Title: Negative-mode metabolite profile of uninoculated roots of African bermudagrass line AB33

This sample comes from roots of the moderately sting-nematode-tolerant African bermudagrass (Cynodon transvaalensis) line AB33, propagated from stolons and grown in sand in a greenhouse without nematodes. Freeze-dried roots were analysed by untargeted reversed-phase LC-MS in negative ion mode.

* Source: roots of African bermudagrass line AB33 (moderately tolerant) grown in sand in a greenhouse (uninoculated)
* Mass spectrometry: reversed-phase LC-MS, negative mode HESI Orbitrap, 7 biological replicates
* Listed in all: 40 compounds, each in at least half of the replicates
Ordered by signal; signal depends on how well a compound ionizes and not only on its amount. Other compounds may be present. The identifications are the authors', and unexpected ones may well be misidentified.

1. Citric acid
2. Malic acid
3. Disaccharide
4. Benzoic acid
5. Hexose
6. Linoleic acid
7. 6-Phosphogluconic acid
8. Aspartic acid
9. Gluconic acid or Gulonolactone
10. Succinic acid
11. Asparagine
12. Glyceraldehyde
13. 2,4-Dihydroxyacetophenone
14. Glucuronic acid or Glucuronolactone or Galacturonic acid
15. Pyroglutamic acid or 4-Oxoproline
16. Glycolic acid
17. Uridine
18. Glyceraldehyde or Lactic acid
19. Inosine
20. Glucaric acid
21. Glyceric acid
22. Malonic acid
23. Tartaric acid
24. 2-Phosphoglyceric acid
25. Guanosine
26. Pentose
27. 2-Oxoglutaric acid
28. 3-(4-Hydroxyphenyl)lactic acid
29. 2,5-Dihydroxybenzoic acid
30. Quinic acid
31. Raffinose
32. Fumaric acid
33. 3-Hydroxyphenylacetic acid
34. ADP
35. 3,4-Dihydroxyphenylacetic acid
36. Ferulic acid
37. Adenine
38. Protocatechuic acid
39. Cysteic acid
40. 2,3-Dihydroxybenzoic acid

Organic acids (citric, malic, succinic, aspartic) and sugars make up most of the strongest signals, a typical pattern for root extracts in negative mode. Names such as 'hexose' or 'glyceraldehyde or lactic acid' cover several isomers the method cannot tell apart.